Title: DNA-binding protein HU, form N (hupN), Pseudomonas putida [Q88P78]

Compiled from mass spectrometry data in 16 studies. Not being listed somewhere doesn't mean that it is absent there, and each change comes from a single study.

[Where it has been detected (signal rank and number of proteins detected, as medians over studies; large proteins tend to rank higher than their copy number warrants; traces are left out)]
cultured cells [no. 190 of 2000 (16 studies, middle half 160 to 290)]

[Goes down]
Pseudomonas putida KT2440 wild-type strain cultures; acetate vs glucose as carbon source: 2.2-fold (n=3)
Pseudomonas putida KT2440 engineered strain 2595; 48 h vs 8 h in deepwell plates: 1.5-fold (n=3)